Dmel\CG11737 – RE12402p in Drosophila melanogaster

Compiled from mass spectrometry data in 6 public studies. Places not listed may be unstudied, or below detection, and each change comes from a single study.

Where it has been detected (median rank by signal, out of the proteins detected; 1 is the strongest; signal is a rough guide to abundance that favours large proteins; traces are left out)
  midgut; #970 of 2400 (1 study)
  prepupa; #2100 of 6900 (1 study)
  testis; #2300 of 5700 (1 study)
  larva; #2900 of 5100 (2 studies, 2900 to 3000)

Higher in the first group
  additional heterozygous Xrp1 M2-73 mutation vs RpS3 heterozygous mutant alone — wing imaginal discs of third-instar larvae of Drosophila melanogaster — 1.8x (n=3)

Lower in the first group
  P. entomophila infection (16 h) vs uninfected — dissected guts of adult male Drosophila melanogaster — 1.8x (n=5)
  P. entomophila infection (16 h) vs uninfected — dissected guts of adult female Drosophila melanogaster — 2.1x (n=5)